## Proteins in axoplasm from the peripheral (sciatic) branch of mouse DRG sensory neurons (rows 1–420 of 2945)

Dorsal root ganglion (DRG) sensory neurons send one axon branch out into the sciatic nerve and another into the spinal cord. The peripheral branch regenerates after injury, but the central branch does not. Axoplasm was extracted from the peripheral (sciatic) branch of young adult mice as the reference against which the central branch was compared.

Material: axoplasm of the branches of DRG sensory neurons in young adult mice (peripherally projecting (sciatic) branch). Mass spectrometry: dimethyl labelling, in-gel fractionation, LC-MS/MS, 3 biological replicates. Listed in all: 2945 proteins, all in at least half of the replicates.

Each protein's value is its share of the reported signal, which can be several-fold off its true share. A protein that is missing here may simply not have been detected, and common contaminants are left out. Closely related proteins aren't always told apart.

gene	protein_name	amount (%)
Vim	Vimentin	3.3
Lama2	Laminin subunit alpha-2	2.8
Nefl	Neurofilament light polypeptide	2.7
ENSMUSP00000106966		2.7
Anxa2	Annexin A2	2.5
ENSMUSP00000022638		1.9
ENSMUSP00000027752		1.5
Anxa5	Annexin A5	1.3
Dpysl2	Dihydropyrimidinase-related protein 2	1.2
Nid1	Nidogen-1	1.2
Lamb1	Laminin subunit beta-1	1.2
ENSMUSP00000131316		1.2
Nefh	Neurofilament heavy polypeptide	1
Tppp3	Tubulin polymerization-promoting protein family member 3	1
ENSMUSP00000024249		0.95
Ppia	Peptidyl-prolyl cis-trans isomerase A	0.87
Ckb	Creatine kinase B-type	0.86
Hspa8	Heat shock cognate 71 kDa protein	0.85
Aldh1a1	Aldehyde dehydrogenase 1A1	0.81
ENSMUSP00000096241		0.8
Ywhaz	14-3-3 protein zeta/delta	0.74
Ldhb	L-lactate dehydrogenase B chain	0.72
Ywhag	14-3-3 protein gamma	0.7
ENSMUSP00000095794		0.67
ENSMUSP00000090633		0.63
Tkt	Transketolase	0.6
Ywhae	14-3-3 protein epsilon	0.6
Mdh1	Malate dehydrogenase, cytoplasmic	0.56
Eno1	Alpha-enolase	0.52
Map1b	Microtubule-associated protein 1B	0.52
Hspa12a	Heat shock 70 kDa protein 12A	0.49
Pmp2	Myelin P2 protein	0.48
Tpi1	Triosephosphate isomerase	0.48
Ca3	Carbonic anhydrase 3	0.47
Cryab	Alpha-crystallin B chain	0.47
Uchl1	Ubiquitin carboxyl-terminal hydrolase isozyme L1	0.47
Pgk1	Phosphoglycerate kinase 1	0.46
Ogn	Mimecan	0.45
ENSMUSP00000090897		0.44
Lmna	Prelamin-A/C	0.43
Hsp90ab1	Heat shock protein HSP 90-beta	0.43
Arhgdia	Rho GDP-dissociation inhibitor 1	0.4
Vcp	Transitional endoplasmic reticulum ATPase	0.4
Hsp90aa1	Heat shock protein HSP 90-alpha	0.4
ENSMUSP00000112259		0.38
Lgals1	Galectin-1	0.36
Dync1h1	Cytoplasmic dynein 1 heavy chain 1	0.35
Akr1b1	Aldo-keto reductase family 1 member B1	0.35
Vcl	Vinculin	0.34
ENSMUSP00000071636		0.34
Msn	Moesin	0.33
Sod1	Superoxide dismutase [Cu-Zn]	0.32
Vat1l	Synaptic vesicle membrane protein VAT-1 homolog-like	0.32
Ywhab	14-3-3 protein beta/alpha	0.32
Ldha	L-lactate dehydrogenase A chain	0.32
Lama4	Laminin subunit alpha-4	0.3
Tubb3	Tubulin beta-3 chain	0.29
Fasn	Fatty acid synthase	0.29
Lamb2	Laminin subunit beta-2	0.28
Ywhah	14-3-3 protein eta	0.28
Cltc	Clathrin heavy chain 1	0.27
Prdx1	Peroxiredoxin-1	0.27
Csrp1	Cysteine and glycine-rich protein 1	0.26
Prdx5	Peroxiredoxin-5, mitochondrial	0.26
Tpm4	Tropomyosin alpha-4 chain	0.26
ENSMUSP00000003643		0.25
Ywhaq	14-3-3 protein theta	0.25
Gpi	Glucose-6-phosphate isomerase	0.25
Wdr1	WD repeat-containing protein 1	0.25
Gdi2	Rab GDP dissociation inhibitor beta	0.25
Cap1	Adenylyl cyclase-associated protein 1	0.25
Prdx2	Peroxiredoxin-2	0.24
Hars1	Histidine--tRNA ligase, cytoplasmic	0.24
Vwa1	von Willebrand factor A domain-containing protein 1	0.23
ENSMUSP00000042095		0.23
Map4	Microtubule-associated protein 4	0.23
Pygb	Glycogen phosphorylase, brain form	0.23
Cavin1	Caveolae-associated protein 1	0.23
Nxn	Nucleoredoxin	0.23
Taldo1	Transaldolase	0.23
Vwa5a	von Willebrand factor A domain-containing protein 5A	0.22
Fbxo2	F-box only protein 2	0.22
Dpysl3	Dihydropyrimidinase-related protein 3	0.22
Got1	Aspartate aminotransferase, cytoplasmic	0.21
Cnp	2',3'-cyclic-nucleotide 3'-phosphodiesterase	0.21
Sncg	Gamma-synuclein	0.21
Uba1	Ubiquitin-like modifier-activating enzyme 1	0.21
Sbspon	Somatomedin-B and thrombospondin type-1 domain-containing protein	0.21
Gdi1	Rab GDP dissociation inhibitor alpha	0.2
Fscn1	Fascin	0.19
Tubb5	Tubulin beta-5 chain	0.19
Tuba4a	Tubulin alpha-4A chain	0.19
ENSMUSP00000109706		0.19
Ahcy	Adenosylhomocysteinase	0.19
Myl11	Myosin regulatory light chain 11	0.19
Anxa1	Annexin A1	0.19
Eef2	Elongation factor 2	0.19
Tagln3	Transgelin-3	0.19
Pgam1	Phosphoglycerate mutase 1	0.19
Ppp2r1a	Serine/threonine-protein phosphatase 2A 65 kDa regulatory subunit A alpha isoform	0.18
Eno2	Gamma-enolase	0.18
Eef1a1	Elongation factor 1-alpha 1	0.18
Pebp1	Phosphatidylethanolamine-binding protein 1	0.18
Epb41l2	Band 4.1-like protein 2	0.18
Ube2n	Ubiquitin-conjugating enzyme E2 N	0.17
Gsn	Gelsolin	0.17
Sfn	14-3-3 protein sigma	0.17
Pfn1	Profilin-1	0.17
Ndrg1	Protein NDRG1	0.17
Hspb1	Heat shock protein beta-1	0.16
Kpnb1	Importin subunit beta-1	0.16
Cadm4	Cell adhesion molecule 4	0.16
Mapk3	Mitogen-activated protein kinase 3	0.16
Serpina1e	Alpha-1-antitrypsin 1-5	0.16
Aspa	Aspartoacylase	0.16
Col14a1	Collagen alpha-1(XIV) chain	0.15
S100a9	Protein S100-A9	0.15
Idh1	Isocitrate dehydrogenase [NADP] cytoplasmic	0.15
Serpinf1	Pigment epithelium-derived factor	0.15
Hnrnpa2b1	Heterogeneous nuclear ribonucleoproteins A2/B1	0.15
Yars1	Tyrosine--tRNA ligase, cytoplasmic	0.15
Tln1	Talin-1	0.14
Cand1	Cullin-associated NEDD8-dissociated protein 1	0.14
Park7	Parkinson disease protein 7 homolog	0.14
Nsf	Vesicle-fusing ATPase	0.14
Ehd2	EH domain-containing protein 2	0.14
Actr3	Actin-related protein 3	0.14
Myh4	Myosin-4	0.14
Fabp4	Fatty acid-binding protein, adipocyte	0.14
Capn2	Calpain-2 catalytic subunit	0.13
Stip1	Stress-induced-phosphoprotein 1	0.13
Rack1	Small ribosomal subunit protein RACK1	0.13
Flnb	Filamin-B	0.13
Col15a1	Collagen alpha-1(XV) chain	0.13
Rdx	Radixin	0.13
Cct8	T-complex protein 1 subunit theta	0.13
Tuba1a/Tuba3a	Tubulin alpha-1A chain	0.13
Rufy3	Protein RUFY3	0.13
Tagln2	Transgelin-2	0.13
Atp6v1b2	V-type proton ATPase subunit B, brain isoform	0.13
Mag	Myelin-associated glycoprotein	0.13
Pgd	6-phosphogluconate dehydrogenase, decarboxylating	0.13
Dpysl5	Dihydropyrimidinase-related protein 5	0.13
Cct2	T-complex protein 1 subunit beta	0.13
Dcn	Decorin	0.13
Lmnb1	Lamin-B1	0.12
Sars1	Serine--tRNA ligase, cytoplasmic	0.12
Hmgb1	High mobility group protein B1	0.12
Cfl2	Cofilin-2	0.12
Usp5	Ubiquitin carboxyl-terminal hydrolase 5	0.12
Dag1	Dystroglycan 1	0.12
St13	Hsc70-interacting protein	0.12
Eef1a2	Elongation factor 1-alpha 2	0.11
Aldoc	Fructose-bisphosphate aldolase C	0.11
Ddah2	Putative hydrolase DDAH2	0.11
Serpinb6	Serpin B6	0.11
ENSMUSP00000028059		0.11
Cpne6	Copine-6	0.11
S100a10	Protein S100-A10	0.11
Parva	Alpha-parvin	0.11
Ran	GTP-binding nuclear protein Ran	0.11
Anxa3	Annexin A3	0.11
Atp6v1a	V-type proton ATPase catalytic subunit A	0.11
Sbds	Ribosome maturation protein SBDS	0.11
Scrn1	Secernin-1	0.11
Pgm1	Phosphoglucomutase-1	0.11
Pea15	Astrocytic phosphoprotein PEA-15	0.1
Phgdh	D-3-phosphoglycerate dehydrogenase	0.1
Anp32a	Acidic leucine-rich nuclear phosphoprotein 32 family member A	0.1
Npepps	Puromycin-sensitive aminopeptidase	0.1
Rps7	Small ribosomal subunit protein eS7	0.1
Glod4	Glyoxalase domain-containing protein 4	0.1
Glo1	Lactoylglutathione lyase	0.1
Ppid	Peptidyl-prolyl cis-trans isomerase D	0.1
Dctn2	Dynactin subunit 2	0.099
Psat1	Phosphoserine aminotransferase	0.099
Acat2	Acetyl-CoA acetyltransferase, cytosolic	0.098
Art3	Ecto-ADP-ribosyltransferase 3	0.098
Akr1a1	Aldo-keto reductase family 1 member A1	0.097
Skp1	S-phase kinase-associated protein 1	0.096
Otub1	Ubiquitin thioesterase OTUB1	0.094
Map1a	Microtubule-associated protein 1A	0.093
Arpc4	Actin-related protein 2/3 complex subunit 4	0.092
Arpc2	Actin-related protein 2/3 complex subunit 2	0.092
Rpsa	Small ribosomal subunit protein uS2	0.091
Dars1	Aspartate--tRNA ligase, cytoplasmic	0.088
Cab39	Calcium-binding protein 39	0.088
Cct5	T-complex protein 1 subunit epsilon	0.088
Cct4	T-complex protein 1 subunit delta	0.087
Adk	Adenosine kinase	0.087
Psme1	Proteasome activator complex subunit 1	0.086
Glrx3	Glutaredoxin-3	0.085
Mapre1	Microtubule-associated protein RP/EB family member 1	0.085
Lum	Lumican	0.084
Cct3	T-complex protein 1 subunit gamma	0.083
Mapk1	Mitogen-activated protein kinase 1	0.082
Psma7	Proteasome subunit alpha type-7	0.082
Acot1	Acyl-coenzyme A thioesterase 1	0.082
Ezr	Ezrin	0.08
Esd	S-formylglutathione hydrolase	0.08
ENSMUSP00000021506		0.079
Anxa7	Annexin A7	0.079
Gars1	Glycine--tRNA ligase	0.079
Crip2	Cysteine-rich protein 2	0.079
Cndp2	Cytosolic non-specific dipeptidase	0.079
Akap12	A-kinase anchor protein 12	0.079
Hint1	Adenosine 5'-monophosphoramidase HINT1	0.078
Nid2	Nidogen-2	0.077
ENSMUSP00000020630		0.077
Tcp1	T-complex protein 1 subunit alpha	0.077
S100a6	Protein S100-A6	0.077
Fth1	Ferritin heavy chain	0.077
Mthfd1	C-1-tetrahydrofolate synthase, cytoplasmic	0.076
Arpc1b	Actin-related protein 2/3 complex subunit 1B	0.076
Vat1	Synaptic vesicle membrane protein VAT-1 homolog	0.076
Clic4	Chloride intracellular channel protein 4	0.075
Wars1	Tryptophan--tRNA ligase, cytoplasmic	0.075
Fdps	Farnesyl pyrophosphate synthase	0.075
Pacsin1	Protein kinase C and casein kinase substrate in neurons protein 1	0.074
Txn	Thioredoxin	0.074
Vps35	Vacuolar protein sorting-associated protein 35	0.074
Mdh2	Malate dehydrogenase, mitochondrial	0.074
Lcp1	Plastin-2	0.073
Mvp	Major vault protein	0.073
Mif	Macrophage migration inhibitory factor	0.073
Lta4h	Leukotriene A-4 hydrolase	0.072
Anxa4	Annexin A4	0.071
Eef1g	Elongation factor 1-gamma	0.071
Pacsin2	Protein kinase C and casein kinase substrate in neurons protein 2	0.071
Acot7	Cytosolic acyl coenzyme A thioester hydrolase	0.071
Pdcd6ip	Programmed cell death 6-interacting protein	0.071
Aldh7a1	Alpha-aminoadipic semialdehyde dehydrogenase	0.071
Cfh	Complement factor H	0.07
Pafah1b2	Platelet-activating factor acetylhydrolase IB subunit alpha2	0.07
Nme2	Nucleoside diphosphate kinase B	0.069
Cd9	CD9 antigen	0.069
Ugp2	UTP--glucose-1-phosphate uridylyltransferase	0.069
Mapre2	Microtubule-associated protein RP/EB family member 2	0.069
Psma6	Proteasome subunit alpha type-6	0.069
Anp32b	Acidic leucine-rich nuclear phosphoprotein 32 family member B	0.068
Fkbp3	Peptidyl-prolyl cis-trans isomerase FKBP3	0.068
Serpina1b	Alpha-1-antitrypsin 1-2	0.067
Cops4	COP9 signalosome complex subunit 4	0.067
Hspa4l	Heat shock 70 kDa protein 4L	0.066
Tpt1	Translationally-controlled tumor protein	0.066
ENSMUSP00000031402		0.066
Pls3	Plastin-3	0.066
Prdx4	Peroxiredoxin-4	0.065
Tagln	Transgelin	0.065
Hdhd2	Haloacid dehalogenase-like hydrolase domain-containing protein 2	0.064
Fkbp4	Peptidyl-prolyl cis-trans isomerase FKBP4	0.064
Psma1	Proteasome subunit alpha type-1	0.063
ENSMUSP00000030491		0.063
Dstn	Destrin	0.063
Ncdn	Neurochondrin	0.062
Pcbp1	Poly(rC)-binding protein 1	0.062
Selenbp1	Methanethiol oxidase	0.062
Ehd4	EH domain-containing protein 4	0.061
Adh5	Alcohol dehydrogenase class-3	0.061
Clic1	Chloride intracellular channel protein 1	0.061
Fabp5	Fatty acid-binding protein 5	0.061
Ina	Alpha-internexin	0.061
Col12a1	Collagen alpha-1(XII) chain	0.061
Rab7a	Ras-related protein Rab-7a	0.061
Coro1a	Coronin-1A	0.061
Bcam	Basal cell adhesion molecule	0.06
Lxn	Latexin	0.06
Ehd1	EH domain-containing protein 1	0.06
ENSMUSP00000048111		0.06
Cotl1	Coactosin-like protein	0.06
Fgf1	Fibroblast growth factor 1	0.059
Avil	Advillin	0.059
Cct7	T-complex protein 1 subunit eta	0.059
Psme2	Proteasome activator complex subunit 2	0.059
Ak1	Adenylate kinase isoenzyme 1	0.059
Actn4	Alpha-actinin-4	0.058
Atp6v1c1	V-type proton ATPase subunit C 1	0.058
Nme1	Nucleoside diphosphate kinase A	0.058
Gpd1	Glycerol-3-phosphate dehydrogenase [NAD(+)], cytoplasmic	0.058
Pa2g4	Proliferation-associated protein 2G4	0.058
Pafah1b1	Platelet-activating factor acetylhydrolase IB subunit beta	0.056
Dbi	Acyl-CoA-binding protein	0.056
Stmn1	Stathmin	0.056
Capns1	Calpain small subunit 1	0.055
Nsfl1c	NSFL1 cofactor p47	0.055
Pitpna	Phosphatidylinositol transfer protein alpha isoform	0.055
F13a1	Coagulation factor XIII A chain	0.055
C3	Complement C3	0.055
Hnrnpc	Heterogeneous nuclear ribonucleoproteins C1/C2	0.055
Rnh1	Ribonuclease inhibitor	0.054
Gstm2	Glutathione S-transferase Mu 2	0.054
Ddah1	N(G),N(G)-dimethylarginine dimethylaminohydrolase 1	0.054
Gstm1	Glutathione S-transferase Mu 1	0.054
Gstp1/Gstp2	Glutathione S-transferase P 1	0.054
Cadm3	Cell adhesion molecule 3	0.053
Chl1	Neural cell adhesion molecule L1-like protein	0.053
Usp14	Ubiquitin carboxyl-terminal hydrolase 14	0.053
Snta1	Alpha-1-syntrophin	0.053
Fga	Fibrinogen alpha chain	0.052
Ola1	Obg-like ATPase 1	0.052
Gmfb	Glia maturation factor beta	0.052
Hprt1	Hypoxanthine-guanine phosphoribosyltransferase	0.052
Septin9	Septin-9	0.052
Coro1b	Coronin-1B	0.052
Capn1	Calpain-1 catalytic subunit	0.052
ENSMUSP00000127641		0.052
Sod3	Extracellular superoxide dismutase [Cu-Zn]	0.052
Dync1li1	Cytoplasmic dynein 1 light intermediate chain 1	0.051
Tubb4a	Tubulin beta-4A chain	0.051
Septin11	Septin-11	0.051
Ace	Angiotensin-converting enzyme	0.051
Qdpr	Dihydropteridine reductase	0.05
Ilk	Scaffold protein ILK	0.05
ENSMUSP00000025476		0.05
Pcmt1	Protein-L-isoaspartate(D-aspartate) O-methyltransferase	0.049
Pura	Transcriptional activator protein Pur-alpha	0.049
Cacybp	Calcyclin-binding protein	0.049
Fgg	Fibrinogen gamma chain	0.049
Ppib	Peptidyl-prolyl cis-trans isomerase B	0.049
Ahsa1	Activator of 90 kDa heat shock protein ATPase homolog 1	0.049
ENSMUSP00000068174		0.048
Pvalb	Parvalbumin alpha	0.048
ENSMUSP00000065275		0.048
Prep	Prolyl endopeptidase	0.048
Aars1	Alanine--tRNA ligase, cytoplasmic	0.048
Tars1	Threonine--tRNA ligase 1, cytoplasmic	0.048
Psma4	Proteasome subunit alpha type-4	0.048
Ahsg	Alpha-2-HS-glycoprotein	0.048
ENSMUSP00000025483		0.047
Sugt1	Protein SGT1 homolog	0.047
Ptpa	Serine/threonine-protein phosphatase 2A activator	0.046
Fgb	Fibrinogen beta chain	0.046
Ncl	Nucleolin	0.046
Snx2	Sorting nexin-2	0.046
Sri	Sorcin	0.045
Hpx	Hemopexin	0.045
Anp32e	Acidic leucine-rich nuclear phosphoprotein 32 family member E	0.045
Itih1	Inter-alpha-trypsin inhibitor heavy chain H1	0.045
ENSMUSP00000083973		0.045
Dync1li2	Cytoplasmic dynein 1 light intermediate chain 2	0.044
Eif4h	Eukaryotic translation initiation factor 4H	0.044
Ube2l3	Ubiquitin-conjugating enzyme E2 L3	0.044
Hsph1	Heat shock protein 105 kDa	0.043
Sord	Sorbitol dehydrogenase	0.043
Srsf1	Serine/arginine-rich splicing factor 1	0.043
Psmb5	Proteasome subunit beta type-5	0.043
Psma2	Proteasome subunit alpha type-2	0.043
Psmd5	26S proteasome non-ATPase regulatory subunit 5	0.043
Psmb2	Proteasome subunit beta type-2	0.043
Tgfbi	Transforming growth factor-beta-induced protein ig-h3	0.043
Nap1l1	Nucleosome assembly protein 1-like 1	0.042
Ppa1	Inorganic pyrophosphatase	0.042
Entpd2	Ectonucleoside triphosphate diphosphohydrolase 2	0.042
ENSMUSP00000105709		0.042
Rps3	Small ribosomal subunit protein uS3	0.042
Serpina1d	Alpha-1-antitrypsin 1-4	0.042
Anxa11	Annexin A11	0.042
Ppp1r7	Protein phosphatase 1 regulatory subunit 7	0.042
Rplp1	Large ribosomal subunit protein P1	0.042
Actr2	Actin-related protein 2	0.042
Atic	Bifunctional purine biosynthesis protein ATIC	0.042
Nudc	Nuclear migration protein nudC	0.042
Pgm2l1	Glucose 1,6-bisphosphate synthase	0.042
Ttr	Transthyretin	0.042
Psmb1	Proteasome subunit beta type-1	0.041
Tubb2a	Tubulin beta-2A chain	0.041
Naxe	NAD(P)H-hydrate epimerase	0.041
Rab11b/Rab11a	Ras-related protein Rab-11B	0.041
Actr1a	Alpha-centractin	0.041
Eif4a2	Eukaryotic initiation factor 4A-II	0.041
Pdia3	Protein disulfide-isomerase A3	0.041
Strap	Serine-threonine kinase receptor-associated protein	0.04
Plp1	Myelin proteolipid protein	0.04
Itih3	Inter-alpha-trypsin inhibitor heavy chain H3	0.04
ENSMUSP00000132112		0.04
Atxn10	Ataxin-10	0.04
Cntf	Ciliary neurotrophic factor	0.04
Tf	Serotransferrin	0.04
Ehd3	EH domain-containing protein 3	0.039
Ostf1	Osteoclast-stimulating factor 1	0.039
Dync1i2	Cytoplasmic dynein 1 intermediate chain 2	0.039
Psma5	Proteasome subunit alpha type-5	0.039
Cttn	Src substrate cortactin	0.038
Pkm	Pyruvate kinase PKM	0.038
Ipo5	Importin-5	0.038
Atp6v1e1	V-type proton ATPase subunit E 1	0.038
Psmb6	Proteasome subunit beta type-6	0.038
Srsf7	Serine/arginine-rich splicing factor 7	0.038
Gsta4	Glutathione S-transferase A4	0.038
Eml2	Echinoderm microtubule-associated protein-like 2	0.038
Rps19	Small ribosomal subunit protein eS19	0.038
Sptbn1	Spectrin beta chain, non-erythrocytic 1	0.038
Gstm5	Glutathione S-transferase Mu 5	0.038
Txnrd1	Thioredoxin reductase 1, cytoplasmic	0.038
Sirt2	NAD-dependent protein deacetylase sirtuin-2	0.038
Ltf	Lactotransferrin	0.037
Psmd2	26S proteasome non-ATPase regulatory subunit 2	0.037
Dnpep	Aspartyl aminopeptidase	0.037
Me1	NADP-dependent malic enzyme	0.037
Blvrb	Flavin reductase (NADPH)	0.037
Nap1l4	Nucleosome assembly protein 1-like 4	0.037
Niban2	Protein Niban 2	0.037
Hspa12b	Heat shock 70 kDa protein 12B	0.037
Cops7a	COP9 signalosome complex subunit 7a	0.037
Ngp	Neutrophilic granule protein	0.036
Nherf1	Na(+)/H(+) exchange regulatory cofactor NHE-RF1	0.036
Dbnl	Drebrin-like protein	0.036
Arpc3	Actin-related protein 2/3 complex subunit 3	0.036
Ranbp1	Ran-specific GTPase-activating protein	0.036
Psmd11	26S proteasome non-ATPase regulatory subunit 11	0.036
Hnrnpab	Heterogeneous nuclear ribonucleoprotein A/B	0.036
Pgls	6-phosphogluconolactonase	0.036
Fermt2	Fermitin family homolog 2	0.036
Cs	Citrate synthase, mitochondrial	0.036
Cdc42	Cell division control protein 42 homolog	0.036
Cbr1	Carbonyl reductase [NADPH] 1	0.036
Apoa1	Apolipoprotein A-I	0.036
Pfkm	ATP-dependent 6-phosphofructokinase, muscle type	0.035
Psma3	Proteasome subunit alpha type-3	0.035
Kars1	Lysine--tRNA ligase	0.035

Albumin tops the list, probably from blood and endoneurial fluid in the nerve. Vimentin, laminin alpha-2 and beta-1, nidogen-1, annexins A2 and A5 and myelin P2 protein show that Schwann cell and extracellular matrix proteins come along with the axonal neurofilaments, DPYSL2 and UCHL1. Carbonic anhydrase 3, which is abundant in muscle and fat, may partly come from surrounding tissue. The same peripheral sample was paired with each of the three central-branch replicates, so the three replicates here are likely repeat measurements of one pooled sample.